Os05g0592500 Os05g0592500 protein, Oryza sativa [Q6L4R9]

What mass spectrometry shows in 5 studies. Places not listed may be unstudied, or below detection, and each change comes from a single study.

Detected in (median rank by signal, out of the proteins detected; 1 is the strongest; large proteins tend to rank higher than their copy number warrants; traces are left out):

* shoot — rank 1500 of 4300 (1 study)
* shoot (Oryza sativa with Rhizoctonia solani) — rank 1800 of 4300 (1 study)
* seedling — rank 2000 of 4200 (1 study)
* seed — rank 3500 of 6000 (1 study)
* leaf — rank 4100 of 7500 (3 studies, 1600 to 4200)